# Thr-Val

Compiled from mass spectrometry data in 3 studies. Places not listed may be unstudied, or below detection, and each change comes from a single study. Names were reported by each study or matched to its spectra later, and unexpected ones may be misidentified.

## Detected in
- jejunum lumen (Homo sapiens) [1 study]
- feces (Homo sapiens) [1 study]
- cecal contents (Mus musculus) [1 study]
- cecal contents (Mus musculus with Eggerthella lenta) [1 study]
- large intestine contents (Mus musculus) [1 study]
- large intestine contents (Mus musculus with Eggerthella lenta) [1 study]
- small intestine contents (Mus musculus) [1 study]
- small intestine contents (Mus musculus with Eggerthella lenta) [1 study]

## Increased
- colorectal adenoma vs healthy controls, in human feces: 2.2-fold (n=30)